**Bacteriophage N4 adsorption protein B (PA14_16020) in Pseudomonas aeruginosa [A0A0H2ZET5]**

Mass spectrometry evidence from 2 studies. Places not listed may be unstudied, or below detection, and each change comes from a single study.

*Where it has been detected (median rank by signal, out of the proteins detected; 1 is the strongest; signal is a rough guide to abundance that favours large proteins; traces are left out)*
cultured cells [rank 1600 of 3600 (2 studies, 1400 to 1800)]

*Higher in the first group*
transition to carbon starvation (immediately after switch) vs 48 h nitrogen starvation, in Pseudomonas aeruginosa UCBPP-PA14 cells in MOPS minimal medium: 1.6x (n=4)

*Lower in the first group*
nutrient-replete growth vs 48 h nitrogen starvation, in Pseudomonas aeruginosa UCBPP-PA14 cells in MOPS minimal medium: 5.5x (n=4)